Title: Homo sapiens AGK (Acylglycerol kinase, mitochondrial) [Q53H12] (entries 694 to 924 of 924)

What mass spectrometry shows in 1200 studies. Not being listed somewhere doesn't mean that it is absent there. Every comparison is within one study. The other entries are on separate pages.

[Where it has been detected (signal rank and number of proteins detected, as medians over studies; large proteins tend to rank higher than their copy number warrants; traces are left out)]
Flp-In 293 cells: rank 4700 of 7700 (1 study)
hTERT RPE-1 cells: rank 5200 of 7800 (2 studies, 4400 to 5900)

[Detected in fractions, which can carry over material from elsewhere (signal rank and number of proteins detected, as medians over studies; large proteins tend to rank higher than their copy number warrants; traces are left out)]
HEK293T cells, mitochondria: rank 100 of 2800 (3 studies, 92 to 140)
SH-SY5Y cells, mitochondria: rank 130 of 3000 (1 study)
HCT116 cells, mitochondria: rank 110 of 1900 (2 studies, 62 to 150)
HEK293 cells, mitochondria: rank 170 of 2900 (7 studies, 85 to 330)
K562 cells, mitochondria: rank 210 of 3100 (1 study)
SK-N-AS cells, plasma membrane: rank 260 of 4400 (1 study)
HAP1 cells, mitochondria: rank 230 of 2700 (1 study)
lung adenocarcinoma cell lines, membranes: rank 210 of 2200 (1 study)
MM.1S cells, cell surface: rank 250 of 2900 (1 study)
K562 cells, SMA-resistant membranes: rank 140 of 710 (1 study)
IMR-5 cells, plasma membrane: rank 380 of 4500 (1 study)
SK-N-BE(2)-C cells, plasma membrane: rank 400 of 4900 (1 study)
HEK293F cells, microsomes: rank 350 of 3500 (1 study)
SH-SY5Y cells, plasma membrane: rank 420 of 4600 (1 study)
AMO-1 cells, cell surface: rank 320 of 2600 (3 studies, 160 to 320)
glioblastoma cells, mitochondria-associated membranes: rank 540 of 7500 (1 study)
dermal fibroblasts, extracellular matrix: rank 240 of 1400 (1 study)
cerebral cortex, sarkosyl-insoluble fraction: rank 280 of 1800 (1 study)
cerebral cortex, synaptoneurosomes: rank 470 of 5400 (1 study)
SHEP21N cells, membranes: rank 370 of 3200 (1 study)
LAPC-4 cells, extracellular vesicles: rank 530 of 5600 (1 study)
SH-SY5Y cells, extracellular neuromelanin-like granules: rank 320 of 1900 (1 study)
fibroblasts, mitochondria: rank 360 of 2300 (1 study)
MCF7 cells, membrane and organelle fraction: rank 320 of 1800 (1 study)
MIA PaCa-2 cells, cell surface: rank 280 of 1300 (1 study)
U2OS cells, mitochondria: rank 360 of 2100 (1 study)
kidney tubulointerstitium, cellular fraction: rank 350 of 2000 (1 study)
U2OS cells, mitochondrial membranes: rank 470 of 3600 (1 study)
umbilical vein endothelial cells, mitochondria: rank 430 of 2900 (1 study)
pancreatic stellate cells, cell surface: rank 340 of 1800 (1 study)
retinal pigment epithelium, mitochondria-enriched fraction: rank 530 of 4100 (1 study)
K562 cells, mitochondria insoluble fraction: rank 430 of 2700 (1 study)
umbilical vein endothelial cells, mitochondria (Homo sapiens with Acinetobacter baumannii): rank 420 of 2600 (1 study)
fibroblasts, organelles: rank 710 of 6700 (1 study)
substantia nigra, synaptosomes: rank 290 of 1100 (1 study)
angular gyrus, Sarkosyl-soluble fraction: rank 580 of 4000 (1 study)
glomerulus, cellular fraction: rank 430 of 2300 (1 study)
Kelly cells, plasma membrane: rank 520 of 3400 (1 study)
induced pluripotent stem cells, mitochondria-enriched membranes: rank 540 of 3300 (1 study)
T128 cells, cell surface: rank 510 of 2800 (1 study)
pancreatic cancer cell lines, nucleus: rank 530 of 2800 (1 study)
fibroblasts, organelles (Homo sapiens with Murine respirovirus): rank 830 of 6700 (1 study)
L363 cells, cell surface: rank 550 of 3000 (1 study)
MCF-12F cells, mitochondria: rank 470 of 2100 (1 study)
MIA PaCa-2 cells, membranes: rank 500 of 2300 (1 study)
neuroblastoma xenograft, plasma membrane: rank 700 of 4300 (1 study)
RPE1 cells, chromatin: rank 740 of 4600 (1 study)
RPMI 8226 cells, cell surface: rank 600 of 2900 (2 studies, 540 to 660)
NCCIT cells, membranes: rank 660 of 3400 (1 study)
P493-6 cells, membranes: rank 590 of 2700 (1 study)
brain white matter, myelin: rank 770 of 4600 (1 study)
fibroblasts, nucleus: rank 930 of 6600 (1 study)
middle frontal gyrus, membranes: rank 480 of 1700 (1 study)
MDS-L cells, nucleus: rank 580 of 2400 (1 study)
HEK293T cells, FUS droplets: rank 580 of 2400 (1 study)
HCT116 cells, membranes: rank 580 of 2400 (1 study)
U2OS cells, mitochondria-enriched membranes: rank 740 of 3900 (1 study)
metastatic melanoma tissue, extracellular vesicles: rank 950 of 6000 (1 study)
HEK293 cells, soluble fraction: rank 810 of 4300 (1 study)
engineered vascular tissue, ECM-enriched extract (guanidine): rank 1100 of 7800 (1 study)
fibroblasts, nucleus (Homo sapiens with Murine respirovirus): rank 1000 of 6600 (1 study)
HEK293 cells, exported nanoparticle-condensate complexes: rank 640 of 2500 (1 study)
HEK293F cells, nucleus: rank 910 of 5100 (1 study)
SK-BR-3 cells, membranes: rank 630 of 2500 (1 study)
EBV B lymphoblastoid cells, cell surface: rank 680 of 2700 (1 study)
myeloma plasma cells, cell surface: rank 590 of 2000 (1 study)
NLF cells, plasma membrane: rank 860 of 4300 (1 study)
MDA-MB-231 cells, mitochondria: rank 600 of 2100 (1 study)
16HBE14o- cells, microvesicles: rank 840 of 3800 (1 study)
foreskin fibroblasts, nucleus: rank 940 of 4500 (1 study)
HCT116 cells, nucleus: rank 780 of 3100 (2 studies, 570 to 1000)
engineered vascular tissue, soluble extract: rank 1300 of 8100 (1 study)
HEK293 cells, polysome fractions 9-10: rank 780 of 2900 (1 study)
PNT2 cells, membranes: rank 810 of 3000 (1 study)
PC-3 cells, membranes: rank 1000 of 4600 (1 study)
plasma cells, cell surface: rank 940 of 3500 (1 study)
cerebral cortex, microvessels: rank 1300 of 6100 (1 study)
HEK293 cells, nucleoplasm: rank 940 of 3400 (1 study)
K562 cells, NP-40-soluble fraction: rank 1200 of 5400 (1 study)
iPSC-derived cortical neurons, insoluble fraction: rank 960 of 3200 (1 study)
iPSC-derived cardiac fibroblast matrix, decellularized extracellular matrix: rank 1300 of 5700 (1 study)
NGP cells, plasma membrane: rank 1300 of 5500 (1 study)
Huh7 cells, cytoplasm: rank 1300 of 5700 (1 study)
angular gyrus, sarkosyl-insoluble fraction: rank 1500 of 7500 (1 study)
foreskin fibroblasts, cytoplasm: rank 1300 of 5900 (1 study)
kidney organoids, cellular fraction: rank 1100 of 4100 (1 study)
HEK293 cells, chromatin: rank 1300 of 4500 (1 study)
retina, RIPA buffer extract: rank 1300 of 4600 (1 study)
spinal cord, synaptoneurosomes: rank 1500 of 5500 (1 study)
HEK293T cells, microsomes: rank 1700 of 6400 (1 study)
IMR-90 cells, insoluble fraction: rank 1900 of 7300 (1 study)

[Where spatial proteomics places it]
mitochondrion: U2OS cells, NCI-H1568 cells, NCI-H1975 cells, NCI-H2009 cells, NCI-H727 cells, Flp-In 293 cells, MRC-5 cells, fibroblasts, HFFF2 cells, liver, HEK293 cells, SGBS adipocytes, THP-1 cells, iNeurons, iPSC-CMs, A549 cells

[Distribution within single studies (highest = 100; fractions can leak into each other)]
autonomic ganglia cancer cell lines 100, prostate cancer cell lines 87, bone cancer cell lines 84, biliary tract cancer cell lines 81, down to stomach cancer cell lines 43
HCC1569 cells 100, BT-549 cells 87, SK-BR-3 cells 84, HCC70 cells 69, down to HCC1937 cells 50
HCC2157 cells 100, BT-549 cells 72, MDA-MB-231 cells 71, HCC1937 cells 55, down to HCC1599 cells 50
Kupffer cells 100, hepatocytes 29, hepatic stellate cells 22, liver sinusoidal endothelial cells 18
foreskin fibroblasts 100, induced pluripotent stem cells 74, embryoid bodies 57
RKO cells 100, HT-29 cells 28, induced pluripotent stem cells 27
EBV B lymphoblastoid cells cell surface 100, BV-173 cells cell surface 73, RS4;11 cells cell surface 56, BEL-1 cells cell surface 29, down to TOM-1 cells cell surface 10
ME-1 cells 100, HEL92.1.7 cells 74, SD-1 cells 74, Kasumi-1 cells 71, down to HL-60 cells 4
SH-4 cells 100, SK-MEL-3 cells 97, G-361 cells 67, SK-MEL-1 cells 65, down to RPMI-7951 cells 50
TALL-104 cells 100, COG-LL-356h cells 80, CCRF-SB cells 77, MOLT-3 cells 77, down to KOPN-8 cells 28
SU.86.86 cells 100, KYSE-270 cells 73, COR-L24 cells 60, TT cells 47
fractions of trophectoderm stem cells: nanovesicles 100, whole 28
HEK293T cells 100, SK-N-AS cells 96, Jurkat cells 57, CAL-33 cells 43
HEK293T cells 100, HCT116 cells 46, RPE1 cells 29, U2OS cells 28
HepG2 cells 100, HuH-1 cells 84, Huh7 cells 71, SNU-387 cells 71, down to PLC/PRF/5 cells 30
SK-MEL-2 cells 100, K562 cells 89, NCI-H1975 cells 88, SK-MEL-147 cells 55, down to LPS141 cells 37
Panc 10.05 cells 100, MIA PaCa-2 cells 61, HPAC cells 54, PANC-1 cells 46, down to AsPC-1 cells 12
A549 cells 100, RKO cells 48, GAMG cells 36, LNCaP cells 33, down to U2OS cells 2
HepG2 cells 100, HuH-1 cells 84, Huh7 cells 71, SNU-387 cells 70, down to PLC/PRF/5 cells 30
OVSAHO cells 100, KURAMOCHI cells 82, A2780 cells 58, ES-2 cells 54, down to SK-OV-3 cells 27
MOLM-16 cells 100, K562 cells 73, NOMO-1 cells 30
fractions of HEK293T cells: whole 100, SEC61b-positive ER membrane vesicles 76, microsomes 32
fractions of MDA-MB-231 cells: motile vesicles 100, blebbisomes 86, large extracellular vesicles 33, small extracellular vesicles 1

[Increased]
22Rv1 prostate cancer cells vs benign RWPE-1 cells, both in MEM, in human 22Rv1 prostate cancer cells vs human RWPE-1 benign prostate epithelial cells: 2.3-fold (n=3)
adrenocortical tumour vs normal adrenal tissue, in adrenal gland tissue from children: 1.6-fold (n=32)
adipogenic differentiation (14 days) vs undifferentiated, in human bone marrow-derived mesenchymal stromal cells expanded in culture: 2.6-fold (n=5)
cortical organoids (IDMA medium) vs undifferentiated iPSCs, in 10-week cortical organoids differentiated from human induced pluripotent stem cells vs human induced pluripotent stem cells (UCLiOO017-A-1 line): 3-fold (n=3)
cortical organoids (BrainPhys medium) vs undifferentiated iPSCs, in 10-week cortical organoids differentiated from human induced pluripotent stem cells vs human induced pluripotent stem cells (UCLiOO017-A-1 line): 5-fold (n=3)
30 days of differentiation vs undifferentiated stem cells, in human neocortex-derived neuroepithelial stem cell cultures: 2.8-fold (n=3)
60 days of differentiation vs undifferentiated stem cells, in human neocortex-derived neuroepithelial stem cell cultures: 3.2-fold (n=3)
90 days of differentiation vs undifferentiated stem cells, in human neocortex-derived neuroepithelial stem cell cultures: 2.1-fold (n=3)
120 days of differentiation vs undifferentiated stem cells, in human neocortex-derived neuroepithelial stem cell cultures: 3.2-fold (n=2)
rosiglitazone vs solvent control, in adipocytes differentiated in culture from stromal vascular fraction cells of human subcutaneous adipose tissue: 2.8-fold (n=7)
10 uM niclosamide vs DMSO, in human foreskin fibroblasts (HFF): quantified only in Niclosamide 10 (n=3, technical repeats)
day 12 of HC3X differentiation vs day 0 undifferentiated, in human induced pluripotent stem cells undergoing hepatogenic differentiation: 1.5-fold (n=4)
venetoclax-azacitidine resistant subline vs parental, in human HL-60 acute myeloid leukemia cells: 1.8-fold (n=4)
narciclasine (24 h) vs DMSO, in human HMC3 microglial cells: 1.8-fold (n=3)
Torin2 (24 h) vs DMSO, in human HMC3 microglial cells: 2-fold (n=3)
RSL3 vs vehicle (DMSO), in human HT-1080 fibrosarcoma cells: 1.3-fold (n=3)
PSTK knockout vs wild type, both treated with BSO, in human HT-1080 cells: 1.8-fold (n=5)
induced hepatocytes vs iPSCs, both control, in induced hepatocytes differentiated from human iPSCs in culture vs human induced pluripotent stem cells: 1.8-fold (n=5)
Ngn2-induced neurons (18 days) vs hiPSCs, in human hiPSC-derived Ngn2-induced neurons vs human hiPSCs: 3.6-fold (n=2)
day 6 vs day 0 of neuronal differentiation, in H9 human embryonic stem cells differentiating into induced neurons by NGN2 induction: 1.3-fold (n=2)
ATG12 knockout vs wild type, in day-12 induced neurons derived from human H9 embryonic stem cells: 1.5-fold (n=3)
Torin vs untreated, in quintuple ER-phagy receptor knockout, in day-12 induced neurons derived from human H9 embryonic stem cells: 1.4-fold (n=3)
9 days of differentiation vs undifferentiated iPSCs, in human iPSC-derived NGN2-induced glial-free excitatory neurons (igNeurons) differentiated from iPSCs: 2.4-fold (n=3)
day 40 neurons vs undifferentiated iPSCs, in human iPSC-derived NGN2-induced glial-free excitatory neurons (igNeurons) differentiated from iPSCs: 4.7-fold (n=3)
day 7 of neuronal induction vs undifferentiated iPSCs, in human iPSC-derived cells carrying doxycycline-inducible NGN2, cultured feeder-free: 1.7-fold (n=3)
day 14 of neuronal induction vs undifferentiated iPSCs, in human iPSC-derived cells carrying doxycycline-inducible NGN2, cultured feeder-free: 2-fold (n=3)
day 60 vs day 5 of maturation, wild type, in human iPSC-derived cardiomyocytes: 2.7-fold (n=3)
day 60 vs day 5 of maturation, cTnC D65A mutant, in human iPSC-derived cardiomyocytes: 3.9-fold (n=3)
day 17 of differentiation vs day 0, in human induced pluripotent stem cells differentiated into keratinocytes in culture: 1.6-fold (n=5)
day 7 of neuronal differentiation vs undifferentiated iPSCs, in human KOLF2.1J iPSCs differentiated into neurons in culture: 1.9-fold (n=5)
day 14 of neuronal differentiation vs undifferentiated iPSCs, in human KOLF2.1J iPSCs differentiated into neurons in culture: 1.7-fold (n=5)
day 21 of neuronal differentiation vs undifferentiated iPSCs, in human KOLF2.1J iPSCs differentiated into neurons in culture: 1.8-fold (n=5)
day 28 of neuronal differentiation vs undifferentiated iPSCs, in human KOLF2.1J iPSCs differentiated into neurons in culture: 2-fold (n=5)
day 5 vs day 0 of doxycycline-induced NGN3 differentiation, in human NGN3-inducible iPSC-derived neurons (NGN3m line) differentiated in culture: 1.6-fold (n=3)
day 7 of differentiation vs day 0 iPSCs, in human Ff-I01 iPSCs differentiated into hepatocyte-like cells in 2D culture: 1.4-fold (n=3)
day 9 of differentiation vs day 0 iPSCs, in human Ff-I01 iPSCs differentiated into hepatocyte-like cells in 2D culture: 1.3-fold (n=3)
day 11 of differentiation vs day 0 iPSCs, in human Ff-I01 iPSCs differentiated into hepatocyte-like cells in 2D culture: 1.7-fold (n=3)
day 13 of differentiation vs day 0 iPSCs, in human Ff-I01 iPSCs differentiated into hepatocyte-like cells in 2D culture: 2.1-fold (n=3); this study has 2 more such comparisons
PMA vs untreated, in SNORD91A-inactivated cells, in human K562 cells with SNORD91A gene inactivated: 1.7-fold (n=4)
imatinib-resistant ImR vs parental K562, both drug-free, in human K562 chronic myeloid leukemia cells and their imatinib-resistant derivative ImR: 1.3-fold (n=4)
differentiation day 1 (24 h) vs proliferating myoblasts (day -1), in immortalized human KM155C25 skeletal muscle satellite cells: 1.3-fold (n=3)
differentiation day 2 (48 h) vs proliferating myoblasts (day -1), in immortalized human KM155C25 skeletal muscle satellite cells: 1.4-fold (n=3)
differentiation day 3 (72 h) vs proliferating myoblasts (day -1), in immortalized human KM155C25 skeletal muscle satellite cells: 1.4-fold (n=3)
differentiation day 4 (96 h) vs proliferating myoblasts (day -1), in immortalized human KM155C25 skeletal muscle satellite cells: 1.4-fold (n=3)
LNCaP prostate cancer cells vs benign RWPE-1 cells, both in MEM, in human LNCaP prostate cancer cells vs human RWPE-1 benign prostate epithelial cells: 3.9-fold (n=3)
palbociclib (7 days) vs DMSO, in serum-containing medium, in human MDA-MB-231 breast cancer cells: 1.4-fold (n=2)
palbociclib (7 days) vs DMSO, serum-free medium for the last 24 h, in human MDA-MB-231 breast cancer cells: 1.4-fold (n=3)
radioresistant vs parental (radiosensitive), in human MDA-MB-231 triple-negative breast cancer cells: 1.7-fold (n=3)
doxycycline-induced CTTN knockdown vs uninduced, in Mel-167 circulating melanoma tumor cell line with doxycycline-inducible CTTN shRNA: 1.6-fold (n=3)
M1 polarization (LPS + IFN-gamma) vs M2 polarization (IL-4 + IL-13), in in vitro polarized macrophages derived from blood monocytes of healthy donors: 1.5-fold (n=3)
pancreatoblastoma vs normal, in formalin-fixed paraffin-embedded pancreas tissue from people: 1.6-fold (n=9)
day 59 duct-like organoids vs day 13 pancreatic progenitors, in pancreatic cells differentiated in vitro from human embryonic stem cell line HUES8: 1.4-fold (n=3)
500 nM brequinar (7 days) vs DMSO, in human PaTu-8902 pancreatic cancer cells: 1.7-fold (n=3)
5 uM brequinar (7 days) vs DMSO, in human PaTu-8902 pancreatic cancer cells: 1.7-fold (n=3)
5 uM brequinar (24 h) vs DMSO, in human PaTu-8988T pancreatic cancer cells: 1.4-fold (n=3)
PC3 prostate cancer cells vs benign RWPE-1 cells, both in MEM, in human PC3 prostate cancer cells vs human RWPE-1 benign prostate epithelial cells: 1.8-fold (n=3)
signet ring carcinoma cells vs non-cancerous epithelial cells, in laser-microdissected cells from formalin-fixed prostate tissue of a patient with signet ring cell carcinoma: 1.6-fold (n=3)
day 18 vs day 0 of neuronal induction, 2D culture, in human ReNcell neural stem cells differentiated into neurons: 1.5-fold (n=2)
day 8 vs day 0 of neuronal induction, 3D culture, in human ReNcell neural stem cells differentiated into neurons: 1.4-fold (n=2)
day 18 vs day 0 of neuronal induction, 3D culture, in human ReNcell neural stem cells differentiated into neurons: 1.6-fold (n=2)
retinoic acid in 10% FBS for 6 days vs undifferentiated, in human SH-SY5Y neuroblastoma cells: 2.4-fold (n=3)
retinoic acid then retinoic acid plus TPA in 10% FBS for 6 days vs undifferentiated, in human SH-SY5Y neuroblastoma cells: 1.7-fold (n=3)
retinoic acid in 3% FBS for 6 days vs undifferentiated, in human SH-SY5Y neuroblastoma cells: 1.8-fold (n=3)
differentiation for 10 days vs undifferentiated, wild type, in human SH-SY5Y neuroblastoma cells: 1.8-fold (n=3)
oxaliplatin vs untreated, both with OGT knockdown, in human SW620 colorectal cancer cells: 1.7-fold (n=3)
SW620 vs SW480 cells, in human SW620 colorectal adenocarcinoma cells vs human SW480 colorectal adenocarcinoma cells: 1.4-fold (n=3)
Semliki Forest virus infection vs mock, in human THP-1 cells: 2.1-fold (n=4)
MVA infection (12 h) vs mock-infected (12 h), in PMA-differentiated human THP-1 macrophages: 1.4-fold (n=2)
MVA infection with cytosine arabinoside (12 h) vs mock-infected (12 h), in PMA-differentiated human THP-1 macrophages: 1.4-fold (n=2)
PMA-differentiated M0 macrophages vs undifferentiated THP-1 monocytes, in PMA-differentiated human THP-1 macrophages vs human THP-1 cells: 1.9-fold (n=3)
2% DMSO vs N2B27 medium without DMSO, in human naive pluripotent stem cells differentiated in 2D culture toward trophectoderm: 1.5-fold
DON vs untreated, in human U937 promonocytic cells: 1.4-fold (n=3)
DON plus prostratin vs untreated, in human U937 promonocytic cells: 1.4-fold (n=3)

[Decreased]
leukocyte adhesion deficiency vs healthy, in purified blood neutrophil granulocytes from humans: 4.4-fold (n=3)
embryoid bodies vs iPSCs, in embryoid bodies differentiated from human hi12 iPSCs vs human hi12 induced pluripotent stem cells: 1.3-fold (n=3)
CSC-enriched spheroids in serum-free 3D culture vs adherent parental cells in serum-containing medium, in human HCT116 colorectal cancer cells: 2.3-fold (n=3)
GTPBP8 knockout vs wild type, in mitochondria isolated from human HEK293 cells: 1.5-fold (n=3)
MLN4924 vs DMSO in cysteine-free medium, in human HEK293T cells: 1.8-fold (n=4)
25 µM mitragynine (24 h) vs DMSO vehicle, in human HT-29 colorectal adenocarcinoma cells: 1.6-fold (n=5)
MYLIP knockdown vs non-targeting control, in lysosomes isolated by Lyso-IP from human K562 CRISPRi cells (total lysosomal extract): 1.4-fold (n=3)
CL1-5 cell line vs CL1-0 cell line, in membrane proteins from human lung adenocarcinoma cell lines: 2-fold (n=3)
MDA-MB-231 triple-negative breast cancer cells vs non-tumorigenic MCF-10A cells, in human MDA-MB-231 breast cancer cells vs human MCF-10A breast epithelial cells: 1.8-fold (n=9)
M2a (M-CSF, then IL-4 and IL-13) vs M1 (GM-CSF, then LPS and IFN-γ), in primary human monocyte-derived macrophages differentiated in vitro from blood CD14+ monocytes: 2.3-fold (n=4)
JWJ-01-306 (5 days) vs DMSO, in human pancreatic ductal adenocarcinoma cells: 1.7-fold (n=3)
sotorasib plus JWJ-01-306 vs sotorasib alone (5 days), in human pancreatic ductal adenocarcinoma cells: 1.8-fold (n=3)
10-fold excess cysteine vs complete medium (24 h), in human SKBR3 cells: 1.7-fold (n=3)
periprosthetic joint infection vs non-infectious arthroplasty failure, in sonicate fluid from arthroplasty components removed at revision surgery from people: 1.9-fold (n=24)
reconditioning with whole blood vs decellularized, in tissue-engineered human veins: 1.3-fold (n=15)

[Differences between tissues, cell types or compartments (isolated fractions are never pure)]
density fraction 7 (mitochondria-enriched EVs) vs fraction 4 (endo-lysosomal-enriched EVs), in extracellular vesicles isolated by density gradient from postmortem brain tissue of individuals with Alzheimer's disease: 5.5-fold higher (n=8)
density fraction 8 vs fraction 1, in extracellular vesicles isolated by density gradient from postmortem brain tissue of individuals with Alzheimer's disease: 16-fold higher (n=5)
membrane/organelle fraction vs cytosol, resting cells, in Homo sapiens CD4+ T cells: 4-fold higher (n=3)
isolated cerebral vessels vs bulk cortical tissue, in cortical brain tissue of healthy adult humans: 1.8-fold lower (n=4)
nuclear vs cytoplasmic fraction, mock-infected, in Homo sapiens foreskin fibroblasts: 1.8-fold higher (n=3)
HCT116 vs HCT15 cells, both with BSA vehicle, in Homo sapiens: 1.6-fold higher (n=6)
nuclear fraction vs cytoplasmic fraction, in Homo sapiens HEK293F cells: 13-fold higher (n=4)
microsomes vs cell lysate, in human HEK293T cells expressing cleavable epitope-tagged REEP5: 2.1-fold lower (n=3)
microsomes vs cell lysate, in human HEK293T cells expressing cleavable epitope-tagged SEC61b: 2.7-fold lower (n=3)
HepG2 cells vs PH5CH hepatocytes, in Homo sapiens: 1.9-fold higher (n=3)
Huh-7 Lunet hepatoma cells vs HEK293 cells, in Homo sapiens: 4.5-fold lower (n=4)
HUVECs vs iPSCs, in Homo sapiens: 1.7-fold higher (n=3)
hiPS cells vs HEK293 cells, both carrying inducible KRAB-dCas9, in Homo sapiens: 2.2-fold lower (n=3)
KURAMOCHI vs NIHOVCAR3 cells, in Homo sapiens: 1.9-fold higher (n=6)
KURAMOCHI vs CAOV3 cells, in Homo sapiens: 1.8-fold higher (n=6)
liver sinusoidal endothelial cells vs hepatocytes, in Homo sapiens: 1.6-fold lower (n=3)
MoVes vs small EVs, in extracellular vesicles from human MDA-MB-231 breast cancer cells: 170-fold higher (n=3)
hSYN1::dTomato+ neurons vs SOX2::EGFP+ progenitors at day 40, in Homo sapiens: 1.3-fold higher (n=3)
hSYN1::dTomato+ neurons vs SOX2::EGFP+ progenitors at day 60, in Homo sapiens: 1.5-fold higher (n=3)
hSYN1::dTomato+ neurons vs SOX2::EGFP+ progenitors at day 90, in Homo sapiens: 1.6-fold higher (n=3)
hSYN1::dTomato+ neurons vs SOX2::EGFP+ progenitors at day 120, in Homo sapiens: 1.5-fold higher (n=3)
RKO cells vs iPSCs, in Homo sapiens: 3.7-fold higher (n=3)
SCC-25 cells vs HSC-6 cells, in Homo sapiens: 1.8-fold lower (n=3)
extruded nanovesicles vs whole cell lysate, in Homo sapiens trophectoderm stem cells: 3.1-fold higher (n=5)
extracellular vesicles vs whole cell lysate, in Homo sapiens trophectoderm stem cells: 2.1-fold lower (n=6)

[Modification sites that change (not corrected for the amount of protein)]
S350 phosphorylation (Q53H12): 10% serum (10 min) vs untreated, in human ML-1 cells: 5.4-fold lower (n=4)